Gallus gallus Ecm29 proteasome adaptor and scaffold (ECPAS)

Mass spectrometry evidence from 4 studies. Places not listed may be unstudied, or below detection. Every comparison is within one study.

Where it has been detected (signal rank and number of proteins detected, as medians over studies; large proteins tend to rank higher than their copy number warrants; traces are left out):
brain [rank 1400 of 6300 (1 study)]
DT40 cells [rank 1400 of 4100 (1 study)]
embryonic fibroblasts [rank 1400 of 2300 (1 study)]
liver [rank 2600 of 5300 (1 study)]